SIX3 (Homeobox protein SIX3) in Homo sapiens

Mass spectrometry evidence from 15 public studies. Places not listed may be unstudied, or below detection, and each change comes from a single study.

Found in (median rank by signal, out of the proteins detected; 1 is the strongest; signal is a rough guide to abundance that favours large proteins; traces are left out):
- NCI-H660 cells | rank 1400 of 9500 (1 study)
- MAST109 cells | rank 3600 of 8700 (1 study)
- SH-SY5Y cells | rank 3800 of 9000 (4 studies, 2900 to 5700)
- Mast97 cells | rank 5000 of 8700 (1 study)
- Merkel cell carcinoma xenograft tumor (Homo sapiens with Mus musculus) | rank 5600 of 11000 (1 study)
- embryoid bodies | rank 5100 of 9000 (1 study)
- ARPE-19 cells | rank 5200 of 8300 (1 study)
- HAP1 cells | rank 5400 of 8300 (2 studies, 4500 to 6200)
- KCNR cells | rank 5500 of 8700 (1 study)
- foreskin fibroblasts | rank 6300 of 9000 (1 study)
- iPSC-derived cardiomyocytes | rank 7200 of 11000 (1 study)

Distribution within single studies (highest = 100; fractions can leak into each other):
- fractions of neural stem cells: nucleus 100, whole 29, cytosol 12

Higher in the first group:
- embryoid body differentiation vs undifferentiated stem cells [embryoid bodies differentiated from human H9 embryonic stem cells vs human H9 embryonic stem cells]: 2.7-fold (n=3)
- co-culture with neural progenitor cells vs spheroids alone [human MCF-7 breast cancer cells FACS-sorted from 3D spheroids]: 2.3-fold (n=4)

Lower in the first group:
- LPS (24 h) vs untreated [differentiated polarized monolayers of human ARPE-19 cells]: 1.4-fold (n=3)
- compound T (48 h) vs DMSO [human NCI-H660 cells]: 2-fold (n=3)
- etoposide-resistant WERI-ETOR vs parental WERI-RB1 [human WERI-RB1 retinoblastoma cells]: 3.8-fold (n=5)

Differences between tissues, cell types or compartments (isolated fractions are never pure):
- nucleus vs whole cell input [human neural stem cells]: 2.8-fold higher (n=4)
- nucleus vs cytosol [human neural stem cells]: 5.9-fold higher (n=4)

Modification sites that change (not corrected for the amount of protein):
- S328 phosphorylation (O95343): DYRK1A(WT)-SFB overexpression vs parental [human RPE-1 retinal pigment epithelial cells]: 1.4-fold lower (n=4)